**Caenorhabditis elegans CELE_Y59A8B.8 Gamma-soluble NSF attachment protein**

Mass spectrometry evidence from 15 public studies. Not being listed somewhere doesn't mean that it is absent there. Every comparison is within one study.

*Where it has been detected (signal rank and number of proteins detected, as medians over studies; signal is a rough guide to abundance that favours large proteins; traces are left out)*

• young adult; rank 1700 of 5200 (2 studies, 1400 to 2100)
• dauer larva; rank 1900 of 3100 (1 study)
• whole animal; rank 2600 of 5000 (3 studies, 1400 to 3300)
• whole organism; rank 2600 of 4800 (4 studies, 1900 to 3100)
• whole body; rank 2900 of 5100 (4 studies, 2200 to 3100)

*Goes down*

• whole daf-2(e1370) mutant Caenorhabditis elegans larvae; L3 larvae (exiting dauer) vs dauer larvae: quantified only in dauer (n=3)
• soluble fraction of lysate from non-synchronized hsp-17 deletion Caenorhabditis elegans heated at 37 °C; added Sip1 vs no added chaperone: 1.6× (n=4)

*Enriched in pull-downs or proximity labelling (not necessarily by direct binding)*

• antiserum co-immunoprecipitations from lysate of mixed-stage Caenorhabditis elegans worms; Sip1 pull-down vs pre-immune serum control, at 20 °C: 3× (n=3)
• antiserum co-immunoprecipitations from lysate of mixed-stage Caenorhabditis elegans worms; Hsp16.2 pull-down vs pre-immune serum control, at 20 °C: 3.1× (n=3)